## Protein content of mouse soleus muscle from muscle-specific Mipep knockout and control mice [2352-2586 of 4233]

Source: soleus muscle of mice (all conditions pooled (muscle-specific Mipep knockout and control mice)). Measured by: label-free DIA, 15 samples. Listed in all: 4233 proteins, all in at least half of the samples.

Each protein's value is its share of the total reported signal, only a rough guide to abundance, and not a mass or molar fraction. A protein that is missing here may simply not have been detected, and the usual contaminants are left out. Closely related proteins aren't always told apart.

Vesicle transport through interaction with t-SNAREs homolog 1B (Vti1b) [O88384]: 16 ppm; Small integral membrane protein 12 (Smim12) [Q78RX3]: 16 ppm; CUGBP Elav-like family member 1 (Celf1) [P28659]: 16 ppm; N-acyl-aromatic-L-amino acid amidohydrolase (carboxylate-forming) (Acy3) [Q91XE4]: 16 ppm; Ubiquitin-associated domain-containing protein 1 (Ubac1) [Q8VDI7]: 16 ppm; Gem-associated protein 5 (Gemin5) [Q8BX17]: 16 ppm; Podocalyxin (Podxl) [Q9R0M4]: 16 ppm; Programmed cell death protein 10 (Pdcd10) [Q8VE70]: 16 ppm; CD81 antigen (Cd81) [P35762]: 16 ppm; Zinc-alpha-2-glycoprotein (Azgp1) [Q64726]: 16 ppm; Glucosamine-6-phosphate deaminase 1 (Gnpda1) [O88958]: 16 ppm; Phosphatidylserine decarboxylase proenzyme, mitochondrial (Pisd) [Q8BSF4]: 16 ppm, seen in 12 of 15; Large ribosomal subunit protein bL21m (Mrpl21) [Q9D1N9]: 16 ppm; Ribonuclease 4 (Rnase4) [Q9JJH1]: 16 ppm; Papilin (Papln) [Q9EPX2]: 16 ppm; Phosphatidate cytidylyltransferase, mitochondrial (Tamm41) [Q3TUH1]: 16 ppm; Type II inositol 3,4-bisphosphate 4-phosphatase (Inpp4b) [Q6P1Y8]: 16 ppm; Phosphatidylinositol transfer protein beta isoform (Pitpnb) [P53811]: 16 ppm; Myotonin-protein kinase (Dmpk) [P54265]: 16 ppm; COMM domain-containing protein 2 (Commd2) [Q8BXC6]: 16 ppm; Calcium uptake protein 1, mitochondrial (Micu1) [Q8VCX5]: 16 ppm; ATP synthase peripheral stalk subunit F6, mitochondrial (Atp5pf) [P97450]: 16 ppm; Calcium-activated potassium channel subunit alpha-1 (Kcnma1) [Q08460]: 16 ppm; Large ribosomal subunit protein uL16m (Mrpl16) [Q99N93]: 16 ppm; N-terminal Xaa-Pro-Lys N-methyltransferase 1 (Ntmt1) [Q8R2U4]: 16 ppm; Dipeptidyl peptidase 9 (Dpp9) [Q8BVG4]: 16 ppm; Rho GDP-dissociation inhibitor 2 (Arhgdib) [Q61599]: 16 ppm; Tubulin--tyrosine ligase-like protein 12 (Ttll12) [Q3UDE2]: 16 ppm; Large ribosomal subunit protein mL64 (Gadd45gip1) [Q9CR59]: 16 ppm.
DNA-directed RNA polymerase, mitochondrial (Polrmt) [Q8BKF1]: 16 ppm, seen in 13 of 15; Damage-control phosphatase ARMT1 (Armt1) [A6H630]: 16 ppm; Transport and Golgi organization protein 1 homolog (Mia3) [Q8BI84]: 16 ppm; Mitochondrial outer membrane protein SLC25A46 (Slc25a46) [Q9CQS4]: 16 ppm; NAD(P)H pyrophosphatase NUDT13, mitochondrial (Nudt13) [Q8JZU0]: 16 ppm; Ras-related protein Rap-2b (Rap2b/Rap2a/Rap2c) [P61226]: 16 ppm; Smoothelin (Smtn) [Q921U8]: 16 ppm; Solute carrier family 12 member 2 (Slc12a2) [P55012]: 16 ppm; Thioredoxin-related transmembrane protein 2 (Tmx2) [Q9D710]: 16 ppm; Dynein axonemal heavy chain 2 (Dnah2) [P0C6F1]: 16 ppm, seen in 9 of 15; Ig heavy chain V region AC38 205.12 (P06330): 16 ppm; Probable E3 ubiquitin-protein ligase HERC4 (Herc4) [Q6PAV2]: 16 ppm; Dystonin (Dst) [Q91ZU6]: 15 ppm; Transcription factor SOX-9 (Sox9) [Q04887]: 15 ppm; Large ribosomal subunit protein uL13m (Mrpl13) [Q9D1P0]: 15 ppm; SUZ RNA-binding domain-containing (Szrd1) [Q6NXN1]: 15 ppm; Ras-related protein Rab-35 (Rab35) [Q6PHN9]: 15 ppm; Core histone macro-H2A.2 (Macroh2a2) [Q8CCK0]: 15 ppm; BUB3-interacting and GLEBS motif-containing protein ZNF207 (Znf207) [Q9JMD0]: 15 ppm; F-BAR domain only protein 2 (Fcho2) [Q3UQN2]: 15 ppm; Ubiquitin-like-conjugating enzyme ATG3 (Atg3) [Q9CPX6]: 15 ppm; Serine/threonine/tyrosine-interacting-like protein 2 (Styxl2) [Q148W8]: 15 ppm, seen in 13 of 15; Pentatricopeptide repeat-containing protein 1, mitochondrial (Ptcd1) [Q8C2E4]: 15 ppm, seen in 14 of 15; Alpha-synuclein (Snca) [O55042]: 15 ppm; Elongin-C (Eloc) [P83940]: 15 ppm; Dual specificity mitogen-activated protein kinase kinase 2 (Map2k2) [Q63932]: 15 ppm; Mitochondrial Rho GTPase 2 (Rhot2) [Q8JZN7]: 15 ppm; Interleukin enhancer-binding factor 2 (Ilf2) [Q9CXY6]: 15 ppm; Small ribosomal subunit protein uS3m (Mrps24) [Q9CQV5]: 15 ppm.
Rho-associated protein kinase 2 (Rock2) [P70336]: 15 ppm; Protein PET117 homolog, mitochondrial (Pet117) [P0DJF2]: 15 ppm; U6 snRNA-associated Sm-like protein LSm3 (Lsm3) [P62311]: 15 ppm; Microsomal glutathione S-transferase 1 (Mgst1) [Q91VS7]: 15 ppm; IST1 homolog (Ist1) [Q9CX00]: 15 ppm; Lysosomal acid glucosylceramidase (Gba1) [P17439]: 15 ppm; Protein phosphatase 1F (Ppm1f) [Q8CGA0]: 15 ppm; Regulation of nuclear pre-mRNA domain-containing protein 1B (Rprd1b) [Q9CSU0]: 15 ppm; Sorting nexin-6 (Snx6) [Q6P8X1]: 15 ppm; Rho GTPase-activating protein 17 (Arhgap17) [Q3UIA2]: 15 ppm; RNA-binding protein 39 (Rbm39) [Q8VH51]: 15 ppm; Phosphoserine phosphatase (Psph) [Q99LS3]: 15 ppm; Argininosuccinate lyase (Asl) [Q91YI0]: 15 ppm; Enolase-phosphatase E1 (Enoph1) [Q8BGB7]: 15 ppm; Large ribosomal subunit protein eL43 (Rpl37a) [P61514]: 15 ppm; Histone H2A type 2-B (H2ac21/Hist2h2aa1) [Q64522]: 15 ppm; Thioredoxin domain-containing protein 12 (Txndc12) [Q9CQU0]: 15 ppm; Large ribosomal subunit protein mL49 (Mrpl49) [Q9CQ40]: 15 ppm; Alkaline phosphatase, tissue-nonspecific isozyme (Alpl) [P09242]: 15 ppm; OX-2 membrane glycoprotein (Cd200) [O54901]: 15 ppm; Lymphocyte-specific protein 1 (Lsp1) [P19973]: 15 ppm; WD repeat domain phosphoinositide-interacting protein 1 (Wipi1) [Q8R3E3]: 15 ppm; Thioredoxin-related transmembrane protein 4 (Tmx4) [Q8C0L0]: 15 ppm; Protein transport protein Sec61 subunit beta (Sec61b) [Q9CQS8]: 15 ppm; Aminopeptidase B (Rnpep) [Q8VCT3]: 15 ppm; Fibroblast growth factor 1 (Fgf1) [P61148]: 15 ppm; Lipase maturation factor 1 (Lmf1) [Q3U3R4]: 15 ppm, seen in 12 of 15; BOS complex subunit NOMO1 (Nomo1) [Q6GQT9]: 15 ppm; FAS-associated factor 1 (Faf1) [P54731]: 15 ppm.
Angiotensin-converting enzyme (Ace) [P09470]: 15 ppm; Protein FMC1 homolog (Fmc1) [Q9CR13]: 15 ppm; U5 small nuclear ribonucleoprotein 200 kDa helicase (Snrnp200) [Q6P4T2]: 15 ppm; Signal transducer and activator of transcription 5B (Stat5b) [P42232]: 15 ppm; Cytochrome c oxidase subunit 6A1, mitochondrial (Cox6a1) [P43024]: 15 ppm; Actin-histidine N-methyltransferase (Setd3) [Q91WC0]: 15 ppm; Calcium-regulated heat stable protein 1 (Carhsp1) [Q9CR86]: 15 ppm; Latexin (Lxn) [P70202]: 15 ppm; Amine oxidase [flavin-containing] A (Maoa) [Q64133]: 15 ppm; Plasminogen receptor (KT) (Plgrkt) [Q9D3P8]: 15 ppm; CLIP-associating protein 2 (Clasp2) [Q8BRT1]: 15 ppm; Histidine--tRNA ligase, mitochondrial (Hars2) [Q99KK9]: 15 ppm; Procathepsin L (Ctsl) [P06797]: 15 ppm; Nesprin-1 (Syne1) [Q6ZWR6]: 15 ppm; Microtubule-associated protein 1B (Map1b) [P14873]: 15 ppm; Required for excision 1-B domain-containing protein (Rex1bd) [Q9CYZ6]: 15 ppm; N-alpha-acetyltransferase 25, NatB auxiliary subunit (Naa25) [Q8BWZ3]: 15 ppm; Versican core protein (Vcan) [Q62059]: 15 ppm; Heat shock 70 kDa protein 4L (Hspa4l) [P48722]: 15 ppm; Large ribosomal subunit protein mL62 (Mrpl58) [Q8R035]: 15 ppm; RNA-binding protein 14 (Rbm14) [Q8C2Q3]: 15 ppm; Dolichyl-diphosphooligosaccharide--protein glycosyltransferase subunit MAGT1 (Magt1) [Q9CQY5]: 15 ppm, seen in 14 of 15; Signal peptidase complex subunit 3 (Spcs3) [Q6ZWQ7]: 15 ppm; Splicing factor 3B subunit 3 (Sf3b3) [Q921M3]: 15 ppm; ER membrane protein complex subunit 3 (Emc3) [Q99KI3]: 15 ppm; Neural cell adhesion molecule 1 (Ncam1) [P13595]: 15 ppm; START domain-containing protein 10 (Stard10) [Q9JMD3]: 15 ppm; Beta-2-syntrophin (Sntb2) [Q61235]: 15 ppm; SH2/SH3 adapter protein Nck1 (Nck1) [Q99M51]: 15 ppm.
Peptidyl-prolyl cis-trans isomerase FKBP9 (Fkbp9) [Q9Z247]: 14 ppm; Large ribosomal subunit protein mL38 (Mrpl38) [Q8K2M0]: 14 ppm; E3 ubiquitin-protein ligase RBX1 (Rbx1) [P62878]: 14 ppm, seen in 14 of 15; Importin-4 (Ipo4) [Q8VI75]: 14 ppm; WW domain-binding protein 2 (Wbp2) [P97765]: 14 ppm; DnaJ homolog subfamily A member 1 (Dnaja1) [P63037]: 14 ppm; Protein DEK (Dek) [Q7TNV0]: 14 ppm; U2 small nuclear ribonucleoprotein A' (Snrpa1) [P57784]: 14 ppm; Drebrin-like protein (Dbnl) [Q62418]: 14 ppm; Structural maintenance of chromosomes protein 3 (Smc3) [Q9CW03]: 14 ppm; Phosphatidylglycerophosphatase and protein-tyrosine phosphatase 1 (Ptpmt1) [Q66GT5]: 14 ppm; Vesicle-associated membrane protein 8 (Vamp8) [O70404]: 14 ppm, seen in 14 of 15; Charged multivesicular body protein 2b (Chmp2b) [Q8BJF9]: 14 ppm; Alpha-mannosidase 2C1 (Man2c1) [Q91W89]: 14 ppm; Pentatricopeptide repeat-containing protein 2, mitochondrial (Ptcd2) [Q8R3K3]: 14 ppm; Vacuolar protein sorting-associated protein 16 homolog (Vps16) [Q920Q4]: 14 ppm; Transcriptional regulator protein Pur-beta (Purb) [O35295]: 14 ppm; Large ribosomal subunit protein uL18m (Mrpl18) [Q9CQL5]: 14 ppm; Ras-related protein Rap-1b (Rap1b) [Q99JI6]: 14 ppm; Nucleolysin TIAR (Tial1) [P70318]: 14 ppm; Endoplasmic reticulum transmembrane helix translocase (Atp13a1) [Q9EPE9]: 14 ppm; ADP-ribosyl cyclase/cyclic ADP-ribose hydrolase 1 (Cd38) [P56528]: 14 ppm; 182 kDa tankyrase-1-binding protein (Tnks1bp1) [P58871]: 14 ppm; DCN1-like protein 1 (Dcun1d1) [Q9QZ73]: 14 ppm; Signal recognition particle receptor subunit alpha (Srpra) [Q9DBG7]: 14 ppm; Caveolin-2 (Cav2) [Q9WVC3]: 14 ppm; Apolipoprotein C-I (Apoc1) [P34928]: 14 ppm, seen in 14 of 15; Dolichyl-diphosphooligosaccharide--protein glycosyltransferase subunit STT3A (Stt3a) [P46978]: 14 ppm; NADPH:adrenodoxin oxidoreductase, mitochondrial (Fdxr) [Q61578]: 14 ppm.
Ubiquitin-associated protein 2 (Ubap2) [Q91VX2]: 14 ppm; Eosinophil peroxidase (Epx) [P49290]: 14 ppm; Cell adhesion molecule 3 (Cadm3) [Q99N28]: 14 ppm; Cytosolic purine 5'-nucleotidase (Nt5c2) [Q3V1L4]: 14 ppm; ATP-dependent zinc metalloprotease YME1L1 (Yme1l1) [O88967]: 14 ppm; Carboxypeptidase N subunit 2 (Cpn2) [Q9DBB9]: 14 ppm; Signal peptide peptidase (Hm13) [Q9D8V0]: 14 ppm; Trimethyllysine dioxygenase, mitochondrial (Tmlhe) [Q91ZE0]: 14 ppm; Twinfilin-1 (Twf1) [Q91YR1]: 14 ppm; ADP-ribose pyrophosphatase, mitochondrial (Nudt9) [Q8BVU5]: 14 ppm; Hepatoma-derived growth factor-related protein 3 (Hdgfl3) [Q9JMG7]: 14 ppm; Vacuolar-sorting protein SNF8 (Snf8) [Q9CZ28]: 14 ppm; Protein PALS2 (Pals2) [Q9JLB0]: 14 ppm; Argininosuccinate synthase (Ass1) [P16460]: 14 ppm; E3 ubiquitin-protein ligase MARCHF5 (Marchf5) [Q3KNM2]: 14 ppm; E3 ubiquitin-protein ligase HECTD1 (Hectd1) [Q69ZR2]: 14 ppm; Motile sperm domain-containing protein 1 (Mospd1) [Q8VEL0]: 14 ppm; Large ribosomal subunit protein mL43 (Mrpl43) [Q99N89]: 14 ppm; Optineurin (Optn) [Q8K3K8]: 14 ppm; Importin subunit alpha-5 (Kpna1) [Q60960]: 14 ppm; Guanylate kinase (Guk1) [Q64520]: 14 ppm; Large ribosomal subunit protein bL28m (Mrpl28) [Q9D1B9]: 14 ppm; Peptidyl-prolyl cis-trans isomerase-like 1 (Ppil1) [Q9D0W5]: 14 ppm; Ig kappa chain V-VI region NQ2-17.4.1 (P04940): 14 ppm, seen in 12 of 15; Ras-related protein Rab-8A (Rab8a) [P55258]: 14 ppm; ADP-ribosylation factor-binding protein GGA1 (Gga1) [Q8R0H9]: 14 ppm; Mitochondrial import inner membrane translocase subunit Tim10 (Timm10) [P62073]: 14 ppm, seen in 9 of 15; Putative lipid scramblase CLPTM1 (Clptm1) [Q8VBZ3]: 14 ppm; SEC23-interacting protein (Sec23ip) [Q6NZC7]: 14 ppm.
1-acyl-sn-glycerol-3-phosphate acyltransferase alpha (Agpat1) [O35083]: 14 ppm; MAP7 domain-containing protein 1 (Map7d1) [A2AJI0]: 14 ppm; Charged multivesicular body protein 1B1 (Chmp1b1) [Q99LU0]: 14 ppm; Syntaxin-binding protein 3 (Stxbp3) [Q60770]: 14 ppm; DDRGK domain-containing protein 1 (Ddrgk1) [Q80WW9]: 14 ppm; Bifunctional coenzyme A synthase (Coasy) [Q9DBL7]: 14 ppm; DnaJ homolog subfamily C member 3 (Dnajc3) [Q91YW3]: 14 ppm; Thioredoxin domain-containing protein 9 (Txndc9) [Q9CQ79]: 14 ppm; Solute carrier family 2, facilitated glucose transporter member 1 (Slc2a1) [P17809]: 14 ppm; Sorting nexin-1 (Snx1) [Q9WV80]: 14 ppm; Beta-hexosaminidase subunit beta (Hexb) [P20060]: 14 ppm; Mitochondrial inner membrane m-AAA protease component AFG3L1 (Afg3l1) [Q920A7]: 14 ppm; GTPase-activating protein and VPS9 domain-containing protein 1 (Gapvd1) [Q6PAR5]: 14 ppm; Microtubule-associated protein 1A (Map1a) [Q9QYR6]: 14 ppm; Mitochondrial calcium uniporter regulator 1 (Mcur1) [Q9CXD6]: 14 ppm; Iron-sulfur cluster co-chaperone protein HscB (Hscb) [Q8K3A0]: 14 ppm; Cysteine sulfinic acid decarboxylase (Csad) [Q9DBE0]: 14 ppm; CUE domain-containing protein 2 (Cuedc2) [Q9CXX9]: 14 ppm; Glycerophosphocholine phosphodiesterase GPCPD1 (Gpcpd1) [Q8C0L9]: 14 ppm; Clathrin light chain B (Cltb) [Q6IRU5]: 14 ppm; Serine/arginine-rich splicing factor 5 (Srsf5) [O35326]: 14 ppm; H-2 class I histocompatibility antigen, K-B alpha chain (H2-K1) [P01901]: 14 ppm; Migration and invasion enhancer 1 (Mien1) [Q9CQ86]: 14 ppm; Coiled-coil domain-containing protein 43 (Ccdc43) [Q9CR29]: 14 ppm; Very-long-chain 3-oxoacyl-CoA reductase (Hsd17b12) [O70503]: 14 ppm; eIF5-mimic protein 2 (Bzw1) [Q9CQC6]: 14 ppm; Fibulin-2 (Fbln2) [P37889]: 14 ppm; Dihydroxyacetone phosphate acyltransferase (Gnpat) [P98192]: 14 ppm; Rho guanine nucleotide exchange factor 7 (Arhgef7) [Q9ES28]: 13 ppm.
RAC-beta serine/threonine-protein kinase (Akt2) [Q60823]: 13 ppm; Glycerol-3-phosphate acyltransferase 1, mitochondrial (Gpam) [Q61586]: 13 ppm; Polyadenylate-binding protein-interacting protein 1 (Paip1) [Q8VE62]: 13 ppm; (E3-independent) E2 ubiquitin-conjugating enzyme UBE2O (Ube2o) [Q6ZPJ3]: 13 ppm; Phosphoenolpyruvate carboxykinase [GTP], mitochondrial (Pck2) [Q8BH04]: 13 ppm; ATP-binding cassette sub-family D member 3 (Abcd3) [P55096]: 13 ppm; Thioredoxin-interacting protein (Txnip) [Q8BG60]: 13 ppm; Melanoregulin (Mreg) [Q6NVG5]: 13 ppm; Iron-sulfur cluster assembly 1 homolog, mitochondrial (Isca1) [Q9D924]: 13 ppm; Catenin beta-1 (Ctnnb1) [Q02248]: 13 ppm; Superkiller complex protein 8 (Skic8) [Q9ERF3]: 13 ppm; Serine protease inhibitor A3M (Serpina3m) [Q03734]: 13 ppm; Major facilitator superfamily domain-containing protein 10 (Mfsd10) [Q9D2V8]: 13 ppm; Coiled-coil domain-containing protein 93 (Ccdc93) [Q7TQK5]: 13 ppm; Nondiscriminating glutamyl-tRNA synthetase EARS2, mitochondrial (Ears2) [Q9CXJ1]: 13 ppm; Sorting nexin-18 (Snx18) [Q91ZR2]: 13 ppm; SLAIN motif-containing protein 2 (Slain2) [Q8CI08]: 13 ppm; Ubiquitin-conjugating enzyme E2 H (Ube2h) [P62257]: 13 ppm; Reticulophagy regulator 1 (Retreg1) [Q8VE91]: 13 ppm; 116 kDa U5 small nuclear ribonucleoprotein component (Eftud2) [O08810]: 13 ppm; Myeloid-associated differentiation marker (Myadm) [O35682]: 13 ppm; Endophilin-A2 (Sh3gl1) [Q62419]: 13 ppm; Estradiol 17-beta-dehydrogenase 11 (Hsd17b11) [Q9EQ06]: 13 ppm; Protein CEBPZOS (Cebpzos) [Q8BTE5]: 13 ppm; Dynein light chain Tctex-type 3 (Dynlt3) [P56387]: 13 ppm, seen in 14 of 15; N-acylneuraminate cytidylyltransferase (Cmas) [Q99KK2]: 13 ppm; 5'-AMP-activated protein kinase catalytic subunit alpha-1 (Prkaa1) [Q5EG47]: 13 ppm; Translation initiation factor eIF2B subunit delta (Eif2b4) [Q61749]: 13 ppm; Troponin T, cardiac muscle (Tnnt2) [P50752]: 13 ppm.
U1 small nuclear ribonucleoprotein A (Snrpa) [Q62189]: 13 ppm, seen in 14 of 15; Large ribosomal subunit protein uL11m (Mrpl11) [Q9CQF0]: 13 ppm; Protein kinase C theta type (Prkcq) [Q02111]: 13 ppm.